Title: FK506-binding protein-like (FKBPL) in Homo sapiens [Q9UIM3]

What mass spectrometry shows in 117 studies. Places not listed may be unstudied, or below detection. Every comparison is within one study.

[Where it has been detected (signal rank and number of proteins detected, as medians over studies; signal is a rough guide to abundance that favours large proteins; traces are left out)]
SK-MEL-2 cells [no. 330 of 6600 (1 study)]
RCC4 cells [no. 690 of 6300 (1 study)]
KM12C cells [no. 780 of 6800 (1 study)]
KM12SM cells [no. 1300 of 6700 (1 study)]
choroid plexus organoids [no. 2300 of 6300 (1 study)]
MDA-MB-415 cells [no. 2000 of 4000 (1 study)]
Flp-In 293 cells [no. 2900 of 7700 (1 study)]
SW620 cells [no. 3000 of 7300 (2 studies, 750 to 5300)]
mammary xenograft tumor (Homo sapiens with Mus musculus) [no. 3200 of 8100 (1 study)]
HCC1937 cells [no. 2300 of 4100 (1 study)]
HEK293T cells [no. 3400 of 8100 (9 studies, middle half 2700 to 5100)]
NALM-6 cells [no. 3600 of 8100 (1 study)]
K562 cells [no. 3400 of 7000 (10 studies, middle half 2600 to 4200)]
A549-ACE2 cells (Homo sapiens with Severe acute respiratory syndrome-related coronavirus) [no. 2800 of 4800 (1 study)]
22Rv1 cells [no. 3600 of 7300 (1 study)]
RS4;11 cells [no. 3200 of 5800 (1 study)]
Hs 578T cells [no. 3100 of 5500 (1 study)]
MM6 cells [no. 3300 of 5900 (1 study)]
BT-20 cells [no. 3400 of 6000 (2 studies, 2100 to 4600)]
HAP1 cells [no. 3900 of 8100 (2 studies, 3800 to 4000)]
OVCAR-8 cells [no. 3600 of 6600 (1 study)]
hESC-derived organoids [no. 3700 of 7200 (1 study)]
JJN-3 cells [no. 4100 of 8400 (1 study)]
HEK293 Flp-In cells [no. 4200 of 8400 (1 study)]
MAST109 cells [no. 4300 of 8700 (1 study)]
MCF-7 cells [no. 3700 of 6400 (4 studies, 2200 to 5600)]
fibroblasts (Homo sapiens with human cytomegalovirus) [no. 3800 of 6600 (1 study)]
HFFF-TERT fibroblasts (Homo sapiens with Human betaherpesvirus 5) [no. 4200 of 7800 (1 study)]
U-937 cells [no. 3700 of 5800 (1 study)]
NCI-H929 cells [no. 4500 of 8500 (1 study)]
UT-7 cells [no. 3700 of 5900 (1 study)]
MM.1S cells [no. 4100 of 7100 (2 studies, 3900 to 4400)]
SD-1 cells [no. 3700 of 5700 (1 study)]
T-ALL cells [no. 4300 of 7500 (1 study)]
T47D cells [no. 3800 of 5800 (2 studies, 3300 to 4400)]
OCI-Ly1 cells [no. 4500 of 7900 (1 study)]
ME-1 cells [no. 3900 of 5800 (1 study)]
cancer cell lines [no. 4400 of 7300 (1 study)]
SW1990 cells [no. 4300 of 7000 (1 study)]
H460 cells [no. 4100 of 6500 (1 study)]
KG-1a cells [no. 4000 of 6000 (1 study)]
Mono-Mac-6 cells [no. 4000 of 6000 (1 study)]
PLB-985 cells [no. 4000 of 5900 (1 study)]
RKO cells [no. 4000 of 5900 (1 study)]
EOL-1 cells [no. 3900 of 5900 (1 study)]
A549 cells [no. 4600 of 8100 (2 studies, 4400 to 4900)]
A375 cells [no. 4600 of 7900 (2 studies, 3000 to 6200)]
PL-21 cells [no. 3900 of 5700 (1 study)]
HFFF2 cells [no. 4300 of 6700 (1 study)]
MOLM-13 cells [no. 4000 of 5800 (1 study)]
RC-K8 cells [no. 4700 of 7800 (1 study)]
THP-1 cells [no. 4100 of 6100 (3 studies, 4100 to 4800)]
embryoid bodies [no. 4500 of 7200 (1 study)]
SIG-M5 cells [no. 4100 of 5800 (1 study)]
HaCaT cells (Homo sapiens with Human alphaherpesvirus 1) [no. 4300 of 6600 (1 study)]
SKM-1 cells [no. 4100 of 6000 (1 study)]
KG-1 cells [no. 4200 of 6000 (1 study)]
MEL202 R625G-DEG cells [no. 4800 of 7900 (1 study)]
skin organoid epidermis [no. 4600 of 7100 (1 study)]
Mast97 cells [no. 5100 of 8700 (1 study)]
urothelial cells [no. 4700 of 7500 (1 study)]
foreskin fibroblasts [no. 5300 of 9000 (1 study)]
breast tumor [no. 4600 of 6700 (1 study)]
HCT116 cells [no. 5200 of 8400 (4 studies, 4200 to 6000)]
MDA-MB-231 cells [no. 5200 of 8500 (4 studies, 3300 to 6600)]
Jurkat cells [no. 5100 of 8100 (4 studies, 3300 to 5700)]
mobilized peripheral blood CD34+ cells [no. 5200 of 8300 (1 study)]
urothelial cells (Homo sapiens with BK polyomavirus) [no. 5000 of 7500 (1 study)]
U2OS cells [no. 5200 of 8100 (4 studies, 4700 to 6900)]
HT-1080 cells [no. 5200 of 8200 (1 study)]
HEK293 cells [no. 5200 of 8200 (11 studies, middle half 4400 to 5800)]
GSC456 glioblastoma stem cells [no. 4800 of 7000 (1 study)]
A549 cells (Homo sapiens with Influenza A virus) [no. 5400 of 8600 (1 study)]
KCNR cells [no. 5400 of 8700 (1 study)]
SK-N-BE(2) cells [no. 5100 of 7600 (1 study)]
induced pluripotent stem cells [no. 5300 of 8400 (2 studies, 4800 to 5900)]
SW480 cells [no. 5200 of 7900 (3 studies, 900 to 5800)]
lymphoma cell lines [no. 5600 of 9100 (1 study)]
microglia [no. 5000 of 7200 (1 study)]
KBM-7 cells [no. 5100 of 7500 (1 study)]
renal proximal tubular epithelial cells [no. 5100 of 7500 (1 study)]
SEM cells [no. 5400 of 8100 (1 study)]
HT-29 cells [no. 5500 of 8600 (2 studies, 4500 to 6600)]
LP-1 cells [no. 5400 of 8100 (1 study)]
SH-SY5Y cells [no. 5800 of 9400 (4 studies, 5000 to 6100)]
MEG-01 cells [no. 5200 of 7400 (1 study)]
renal proximal tubular epithelial cells (Homo sapiens with BK polyomavirus) [no. 5300 of 7500 (1 study)]
embryonic stem cells [no. 6000 of 9300 (2 studies, 5400 to 6500)]
iPSC-derived dopaminergic neurons [no. 5800 of 8800 (1 study)]
PANC-1 cells [no. 5800 of 8600 (1 study)]
Flp-In T-REx 293 cells [no. 5800 of 8300 (1 study)]
lentoid bodies [no. 6000 of 8700 (1 study)]
kidney tubular epithelial cells [no. 6300 of 9200 (1 study)]
LS180 cells [no. 6900 of 11000 (1 study)]
iPSC-derived macrophages [no. 6300 of 9100 (1 study)]
Huh7 cells [no. 7200 of 11000 (1 study)]
1321N1 cells [no. 7500 of 11000 (1 study)]

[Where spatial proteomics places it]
cytosol [NCI-H1568 cells, HEK293 cells]

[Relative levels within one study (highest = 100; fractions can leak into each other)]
haematopoietic and lymphoid cancer cell lines 100, bone cancer cell lines 57, breast cancer cell lines 52, large intestine cancer cell lines 50, down to biliary tract cancer cell lines 25

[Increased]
SARS-CoV-2 infection (24 h) vs mock [human Calu-3 cells]: 1.4x (n=3)
FBL knockdown vs scrambled control, 48 h [cultured human cells]: 1.5x (n=3)
FBL knockdown vs scrambled control, 96 h [cultured human cells]: 1.6x (n=3)
day 8 vs day 0 of neuronal differentiation [H9 human embryonic stem cells differentiating into induced neurons by NGN2 induction]: 1.4x (n=2)
day 10 vs day 0 of neuronal differentiation [H9 human embryonic stem cells differentiating into induced neurons by NGN2 induction]: 1.4x (n=2)
iPSC 201B7 vs parental dermal fibroblasts [human induced pluripotent stem cells 201B7 vs human dermal fibroblasts HDF1388 in culture]: 2.5x (n=3)
erdafitinib-resistant vs parental [human JMSU1 bladder cancer cells]: 1.5x (n=3)
chronic BRAF-inhibitor resistant vs parental, both DMSO-treated [human K029A melanoma cells]: 1.5x (n=3)
10 µM TBBPS vs DMSO (4 days) [in vitro differentiated human SGBS adipocytes]: 2.5x (n=4)

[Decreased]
chronic heat stress 39 °C for 4 days vs 37 °C, wild type [human HEK293T cells]: 1.9x (n=3)
chronic heat stress 39 °C for 1 day vs 37 °C, Hsp90α knockout [human HEK293T cells]: 1.8x (n=3)
chronic heat stress 39 °C for 4 days vs 37 °C, Hsp90α knockout [human HEK293T cells]: 1.7x (n=3)
chronic heat stress 39 °C for 4 days vs 37 °C, Hsp90β knockout [human HEK293T cells]: 1.6x (n=3)
MG132 vs DMSO in cysteine-free medium [human HEK293T cells]: 1.6x (n=4)
day 60 vs day 5 of maturation, wild type [human iPSC-derived cardiomyocytes]: quantified only in WT day 5 (n=3)
day 7 of differentiation vs day 0 iPSCs [human Ff-I01 iPSCs differentiated into hepatocyte-like cells in 2D culture]: 1.8x (n=3)
day 13 of differentiation vs day 0 iPSCs [human Ff-I01 iPSCs differentiated into hepatocyte-like cells in 2D culture]: 1.5x (n=3)
LNCaP prostate cancer cells vs benign RWPE-1 cells, both in MEM [human LNCaP prostate cancer cells vs human RWPE-1 benign prostate epithelial cells]: 1.9x (n=3)
co-culture with neural progenitor cells vs spheroids alone [human MCF-7 breast cancer cells FACS-sorted from 3D spheroids]: 1.9x (n=4)
EZH2 inhibitor vs DMSO [human OCI-Ly7 diffuse large B cell lymphoma cells]: 4x (n=4)
PRLX-93936 (500 nM, 10 h) vs DMSO [human PANC-1 pancreatic cancer cells]: 1.5x (n=3)
5 uM brequinar (24 h) vs DMSO [human PaTu-8902 pancreatic cancer cells]: 1.4x (n=3)
day 8 vs day 0 of neuronal induction, 2D culture [human ReNcell neural stem cells differentiated into neurons]: 1.4x (n=2)
day 18 vs day 0 of neuronal induction, 2D culture [human ReNcell neural stem cells differentiated into neurons]: 1.6x (n=2)

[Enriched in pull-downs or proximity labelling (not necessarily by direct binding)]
UltraID-MALT1 wild type vs UltraID-P2A-MALT1 control [streptavidin pull-downs of biotin-labelled proteins from MALT1-knockout Jurkat cells reconstituted with UltraID constructs]: quantified only in UltraID-MALT1 wt (n=3)

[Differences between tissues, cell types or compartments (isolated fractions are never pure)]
nucleus vs cytosol, resting cells [Homo sapiens CD4+ T cells]: 3.1x lower (n=3)
membrane/organelle fraction vs cytosol, resting cells [Homo sapiens CD4+ T cells]: 2.6x lower (n=3)

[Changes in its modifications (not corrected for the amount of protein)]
T3 phosphorylation (Q9UIM3): 10% serum (10 min) vs untreated [human DLD-1 cells]: 2.3x lower (n=4)
T3 phosphorylation (Q9UIM3): 10% serum (10 min) vs untreated [human HaCaT cells]: 7.1x lower (n=4)
T3 phosphorylation (Q9UIM3): 10% serum (10 min) vs untreated [human ML-1 cells]: 2.9x lower (n=4)